# rplI, Large ribosomal subunit protein bL9, Escherichia coli

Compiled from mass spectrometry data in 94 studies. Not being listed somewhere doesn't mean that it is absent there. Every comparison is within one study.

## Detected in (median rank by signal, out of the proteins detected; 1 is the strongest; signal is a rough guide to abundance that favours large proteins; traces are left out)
cultured cells (Escherichia coli with Escherichia virus T7) — #21 of 2700 (1 study)
cultured cells (Escherichia coli with Escherichia phage hildybeyeler) — #20 of 2400 (1 study)
cultured cells (Escherichia coli with Eggerthella lenta) — #19 of 1300 (1 study)
adhered cells — #19 of 1000 (1 study)
cultured cells — #34 of 1600 (73 studies, middle half 22 to 54)
biofilm — #53 of 2100 (2 studies, 44 to 62)
cultured cells (Escherichia coli with Piromyces finnis) — #50 of 1600 (1 study)
SNU-C5 cells (Homo sapiens with Escherichia coli) — #2000 of 9100 (1 study)

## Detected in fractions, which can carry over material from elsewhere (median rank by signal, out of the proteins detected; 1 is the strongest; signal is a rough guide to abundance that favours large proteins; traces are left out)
cultured cells, 50S ribosomal particles — #4 of 860 (1 study)
cultured cells, ribosomes — #8 of 460 (2 studies, 7 to 9)
cultured cells, protein aggregates — #22 of 2400 (1 study)
cultured cells, OOPS interphase — #16 of 1100 (1 study)
colony biofilm, outer membrane and extracellular matrix — #13 of 610 (1 study)
cultured cells, 50S ribosomal subunits — #14 of 560 (1 study)
cultured cells, biomineralized gold nanoparticles — #10 of 230 (1 study)
cultured cells, soluble fraction — #36 of 2100 (1 study)
cultured cells, insoluble fraction — #31 of 1500 (4 studies, 26 to 66)
cultured cells, 40S particles — #28 of 1000 (1 study)
cultured cells, inclusion bodies — #31 of 1100 (1 study)
cultured cells, membrane vesicles, gradient fraction 2 — #33 of 760 (1 study)
cultured cells, 20S particles — #47 of 1100 (1 study)
cultured cells, soluble high molecular weight fraction — #63 of 1800 (1 study)
cultured cells, 30S ribosomal particles — #51 of 1000 (1 study)
cultured cells, Tris-soluble fraction — #72 of 830 (1 study)
cultured cells, membranes — #100 of 1600 (2 studies, 38 to 170)
cultured cells, membrane vesicles, gradient fraction 11 — #110 of 1900 (1 study)
cultured cells, membrane vesicles, gradient fraction 10 — #98 of 1100 (1 study)
culture medium (Escherichia phage lambda with Escherichia coli) — #110 of 1500 (1 study)
cultured cells, extracellular vesicles — #80 of 660 (2 studies, 53 to 110)
cultured cells, membrane vesicles — #130 of 1500 (1 study)
cultured cells, membrane vesicles, gradient fraction 3 — #140 of 1600 (1 study)
cultured cells, membrane vesicles, gradient fraction 8 — #170 of 2000 (1 study)
cultured cells, membrane vesicles, gradient fraction 7 — #220 of 2000 (1 study)
cultured cells, membrane vesicles, gradient fraction 6 — #280 of 2000 (1 study)
cultured cells, membrane vesicles, gradient fraction 5 — #300 of 2000 (1 study)
cultured cells, membrane vesicles, gradient fraction 4 — #330 of 2000 (1 study)
cultured cells, Tris/Triton X-100-soluble fraction — #240 of 820 (1 study)

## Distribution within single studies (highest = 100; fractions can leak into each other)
fractions of cultured cells: membrane vesicles, gradient fraction 2 100, membrane vesicles, gradient fraction 11 48, membrane vesicles, gradient fraction 3 47, membrane vesicles, gradient fraction 10 44, down to membrane vesicles, gradient fraction 5 25
fractions of cultured cells: Tris-soluble fraction 100, Tris/Triton X-100-soluble fraction 33, Tris/SDS-soluble fraction 6

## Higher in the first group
90 min outgrowth vs stationary phase (0 min) [Escherichia coli K-12 cells growing in LB]: 3.9-fold (n=2)
corramycin (0.125x MIC) vs DMSO [Escherichia coli ATCC 25922 cells grown in LB to early stationary phase]: 1.6-fold (n=4)
EPEC-0 infection (2 h) vs uninfected [human SNU-C5 colorectal cancer cells]: 10-fold (n=2)
EPEC-1 infection (2 h) vs uninfected [human SNU-C5 colorectal cancer cells]: 51-fold (n=2)
EPEC-2 infection (2 h) vs uninfected [human SNU-C5 colorectal cancer cells]: 41-fold (n=2)
EPEC-1 TirAA infection (2 h) vs uninfected [human SNU-C5 colorectal cancer cells]: 60-fold (n=2)

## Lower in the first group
20S particles vs 30S particles, both in rneΔMTS strain [20S particles from sucrose gradients of Escherichia coli K-12 cells vs 30S ribosomal particles from sucrose gradients of Escherichia coli K-12 cells]: 2.2-fold (n=3)
40S particles vs 50S particles, both in rneΔMTS strain [40S particles from sucrose gradients of Escherichia coli K-12 cells vs 50S ribosomal particles from sucrose gradients of Escherichia coli K-12 cells]: 5.5-fold (n=4)
exponential phase vs lag phase [OOPS interphase (protein-RNA adducts) from UV-cross-linked Escherichia coli K-12 DH5α cells grown in M9LB medium]: 1.3-fold (n=3)
early stationary phase vs exponential phase [OOPS interphase (protein-RNA adducts) from UV-cross-linked Escherichia coli K-12 DH5α cells grown in M9LB medium]: 1.3-fold (n=3)
RNase digestion vs no RNase [OOPS interphase (protein-RNA adducts) from UV-cross-linked Escherichia coli cells]: 2-fold (n=4)
5x rnpA49 amplification vs rnpA49 parent, both at 40 C [Escherichia coli K-12 MG1655 cultures]: 1.5-fold (n=2)

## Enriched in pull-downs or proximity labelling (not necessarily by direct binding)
Resc4 pull-down vs column without bait [soluble lysate of Escherichia coli on Ni-NTA columns]: 4.1-fold (n=2)
DXPS-ABP 1 adduct pull-down vs biotin control [pull-downs from Escherichia coli MG1655 lysate with immobilized DXPS-ABP 1 adducts]: 2.1-fold (n=3, technical repeats)

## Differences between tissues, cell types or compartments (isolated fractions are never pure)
Tris/Triton X-100-soluble fraction vs Tris-soluble fraction [Escherichia coli K-12 MG1655 cells grown in LB to early stationary phase]: 1.9-fold lower (n=3)
Tris/SDS-soluble fraction vs Tris-soluble fraction [Escherichia coli K-12 MG1655 cells grown in LB to early stationary phase]: 13-fold lower (n=3)
outer membrane vesicles vs parent whole bacteria [Escherichia coli cultured cells]: 1.8-fold higher (n=3)